Protein content of single human scalp hair shafts after detergent-based processing (rows 1–218 of 437)

Single scalp hair shafts were cut, dissolved in a sodium dodecanoate detergent buffer and treated with dithiothreitol to break the abundant keratin disulfide bonds. They were then alkylated, cleared of detergent and digested with trypsin for mass spectrometry. The work belongs to a series testing incubation times for the processing steps, aimed at recovering enough peptides to read protein sequence variants for forensic identification. This sample used a 6-hour reduction step.

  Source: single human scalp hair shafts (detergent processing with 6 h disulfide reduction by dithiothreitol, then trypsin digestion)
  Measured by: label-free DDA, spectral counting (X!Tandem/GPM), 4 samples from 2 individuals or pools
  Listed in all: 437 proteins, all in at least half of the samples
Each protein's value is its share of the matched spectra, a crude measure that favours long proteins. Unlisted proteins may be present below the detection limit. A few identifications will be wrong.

  KRT31 | 270000 ppm
  KRT86 | 190000 ppm
  KRT83 | 70000 ppm
  KRT85 | 63000 ppm
  KRT33B | 61000 ppm
  KRT33A | 25000 ppm
  DSP | 19000 ppm
  KRT34 | 14000 ppm
  no protein information available (ENSP00000459812) | 12000 ppm
  KRT35 | 12000 ppm
  KRT82 | 12000 ppm
  KRT32 | 12000 ppm
  no protein information available (ENSP00000458934) | 9900 ppm
  VSIG8 | 9900 ppm
  JUP | 7600 ppm
  KRT39 | 6600 ppm
  SELENBP1 | 6000 ppm
  LGALS3 | 5100 ppm
  KRT80 | 5000 ppm
  PKP1 | 4800 ppm
  DSG4 | 4700 ppm
  KRT75 | 4200 ppm
  HEPHL1 | 4200 ppm
  CALML3 | 3800 ppm
  SFN | 3500 ppm
  KRT38 | 3200 ppm
  KRT36 | 3000 ppm
  EIF2AK2 | 2900 ppm
  TGM3 | 2700 ppm
  HSPA2 | 2600 ppm
  H4C1 | 2600 ppm
  TRIM29 | 2500 ppm
  KRT19 | 2400 ppm
  LGALS7 | 2400 ppm
  LRRC15 | 2300 ppm
  KRTAP3-1 | 2200 ppm
  TUBB2A | 2200 ppm
  RPS27A | 2200 ppm
  H2BC15 | 2000 ppm
  KRT84 | 2000 ppm
  GAPDH | 2000 ppm
  ANXA2 | 2000 ppm
  LAP3 | 2000 ppm
  DUSP14 | 1800 ppm
  no protein information available (ENSP00000482629) | 1800 ppm
  KRT6A | 1600 ppm
  H2BC9 | 1600 ppm
  ATP5F1B | 1600 ppm
  S100A3 | 1600 ppm
  PKP3 | 1500 ppm
  PRDX6 | 1500 ppm
  LMNA | 1300 ppm
  ACTG1:p , actin gamma 1 (ENSP00000331514) | 1300 ppm
  HSPB1 | 1200 ppm
  EEF1A1 | 1200 ppm
  H3C1 | 1200 ppm
  KRT13 | 1200 ppm
  TUBA1B | 1200 ppm
  PLCD1 | 1200 ppm
  ATP5F1A | 1200 ppm
  KRT81 | 1200 ppm
  PLEC | 1200 ppm
  H1-5 | 1200 ppm
  VDAC2:p , voltage-dependent anion channel 2 (ENSP00000298468) | 1100 ppm
  KRT5 | 1100 ppm
  KRT73 | 1100 ppm
  PPIA | 1100 ppm
  H2AC18 | 1100 ppm
  PPL | 1100 ppm
  KRT1 | 1100 ppm
  KRTAP3-3 | 1100 ppm
  ARFGEF3 | 1100 ppm
  ENSP00000340554 | 1000 ppm
  CTNNB1 | 1000 ppm
  LYG2 | 1000 ppm
  no protein information available (ENSP00000488721) | 970 ppm
  KRT72 | 960 ppm
  ACTB:p , actin, beta (ENSP00000349960) | 950 ppm
  TRIP12 | 950 ppm
  ZFYVE9 | 940 ppm
  FABP5 | 910 ppm
  EEF2 | 890 ppm
  CALHM4 | 880 ppm
  ENO1 | 810 ppm
  KRT10 | 780 ppm
  ENSP00000452237 | 780 ppm
  PGM2L1 | 770 ppm
  EEF1G | 760 ppm
  SERPINB5 | 750 ppm
  KRT40 | 750 ppm
  BLMH | 730 ppm
  ASH1L | 710 ppm
  CTSD | 710 ppm
  ALDH2 | 710 ppm
  NEU2 | 670 ppm
  HEXB | 660 ppm
  KRT18:p , keratin 18 (ENSP00000447278) | 650 ppm
  CTTNBP2 | 650 ppm
  KRTAP24-1 | 650 ppm
  TXNRD1 | 630 ppm
  VIM | 630 ppm
  PADI3 | 620 ppm
  KRT20 | 620 ppm
  TPI1 | 610 ppm
  H2BC21 | 600 ppm
  KRT3 | 590 ppm
  TXN | 590 ppm
  VDAC1 | 590 ppm
  NAV3 | 570 ppm
  RTL5 | 570 ppm
  CRYAB | 570 ppm
  GDI2 | 570 ppm
  no protein information available (ENSP00000489407) | 570 ppm
  HSPA5 | 570 ppm
  ACADVL | 540 ppm
  KRT79 | 540 ppm
  MACROH2A1 | 540 ppm
  TUBA4A | 540 ppm
  YWHAE | 530 ppm
  KRTAP16-1 | 530 ppm
  PLD3 | 530 ppm
  ENSP00000358062 | 530 ppm
  GSTP1 | 520 ppm
  HSPE1 | 510 ppm
  GPNMB | 500 ppm
  SERPINB13 | 500 ppm
  HSP90AA1 | 500 ppm
  FABP4 | 490 ppm
  GGH | 470 ppm
  SLC25A5 | 470 ppm
  H1-3 | 470 ppm
  HSD17B10 | 450 ppm
  PABPC1 | 450 ppm
  ENSP00000364984 | 440 ppm
  CS | 440 ppm
  KRT8 | 440 ppm
  SRSF11 | 440 ppm
  KRTAP11-1 | 430 ppm
  Keratin, type II cuticular Hb3 (KRHB3_HUMAN) | 420 ppm
  MDH2 | 420 ppm
  VCP | 420 ppm
  HSPD1 | 420 ppm
  KRT37 | 410 ppm
  LDHB | 410 ppm
  CDYL | 410 ppm
  NME2:p , NME/NM23 nucleoside diphosphate kinase 2 (ENSP00000376889) | 410 ppm
  H3-7 | 400 ppm
  VCL | 390 ppm
  KRTAP19-5 | 380 ppm
  GDPD3 | 380 ppm
  LAMP1 | 380 ppm
  CKMT1A | 380 ppm
  YWHAZ | 370 ppm
  TGM1 | 360 ppm
  KRT16 | 360 ppm
  KRT24 | 360 ppm
  RPS4X | 350 ppm
  ACP3 | 340 ppm
  MACF1:p , microtubule-actin crosslinking factor 1 [ Source: HGNC 13664 ] (ENSP00000455823) | 330 ppm
  CSNK1D | 330 ppm
  CFL1 | 330 ppm
  EP300 | 330 ppm
  AHNAK | 330 ppm
  HSD17B4:p , hydroxysteroid (17-beta) dehydrogenase 4 (ENSP00000256216) | 330 ppm
  CALM2 | 320 ppm
  LAMP2 | 320 ppm
  PGK1 | 320 ppm
  DNAJB6 | 310 ppm
  TUBB4B | 300 ppm
  DBI | 300 ppm
  CRAT | 300 ppm
  HSPA8 | 300 ppm
  ENSP00000377558 | 300 ppm
  GREB1L | 290 ppm
  PROCR | 290 ppm
  CALML5 | 290 ppm
  EIF4A1 | 280 ppm
  PRDX2 | 280 ppm
  KRTAP3-2 | 280 ppm
  KRT14 | 280 ppm
  KMT2C | 280 ppm
  EPPK1:p , epiplakin 1 [ Source: HGNC 15577 ] (ENSP00000456124) | 270 ppm
  CSNK1A1 | 270 ppm
  HNRNPH1 | 270 ppm
  GSDMA | 260 ppm
  KRT18 | 250 ppm
  CSTB | 240 ppm
  CSRP1 | 240 ppm
  RPL7:p , ribosomal protein L7 (ENSP00000379731) | 240 ppm
  PHGDH:p , phosphoglycerate dehydrogenase (ENSP00000358417) | 240 ppm
  ERH | 240 ppm
  KRT2 | 240 ppm
  CAT | 240 ppm
  DCAF1 | 230 ppm
  EZR | 230 ppm
  RPS3 | 230 ppm
  RAB1A | 230 ppm
  RPL4 | 230 ppm
  S100A14 | 220 ppm
  MAP3K19 | 210 ppm
  CUX2 | 210 ppm
  RPS19 | 210 ppm
  LMNB1 | 210 ppm
  KRT77 | 210 ppm
  GPRC5D | 210 ppm
  ASPRV1 | 210 ppm
  DDX5 | 210 ppm
  LDHA | 210 ppm
  POP1 | 200 ppm
  TUFM | 200 ppm
  PRDX1 | 200 ppm
  P4HB | 200 ppm
  SON | 200 ppm
  COL1A2 | 200 ppm
  H2BC18 | 200 ppm
  AGAP3 | 190 ppm
  CLTC | 190 ppm
  PGAM1 | 190 ppm

Hair keratins lead the list, particularly the type I and type II cuticular keratins KRT31, KRT86, KRT83, KRT85 and KRT33B, which make up the hair cortex and cuticle, and the keratin-associated protein KRTAP3-1 also appears. Desmosomal proteins are also prominent, including desmoplakin, plakoglobin, plakophilin-1 and the hair-follicle desmoglein DSG4, along with hair-shaft proteins such as VSIG8 and HEPHL1. A hair shaft is made of dead, cornified cells, so the cytosolic, histone and mitochondrial proteins found at low levels are remnants left from keratinocyte differentiation. Values are shares of total spectral counts, not absolute amounts. The four replicates come from only two individuals.